**Macaca fascicularis VDAC3, Voltage dependent anion channel 3**

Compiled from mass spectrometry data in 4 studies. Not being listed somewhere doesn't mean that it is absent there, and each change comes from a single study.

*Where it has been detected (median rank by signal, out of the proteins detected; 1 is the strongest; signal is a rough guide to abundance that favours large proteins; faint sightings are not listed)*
• sperm; no. 31 of 1500 (1 study)
• spinal cord; no. 270 of 5200 (1 study)
• cerebral cortex; no. 350 of 5300 (1 study)
• liver; no. 430 of 4300 (1 study)

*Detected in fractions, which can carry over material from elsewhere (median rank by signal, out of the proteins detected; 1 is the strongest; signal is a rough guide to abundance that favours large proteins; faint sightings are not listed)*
• cerebral cortex, synaptosomes; no. 100 of 7900 (1 study)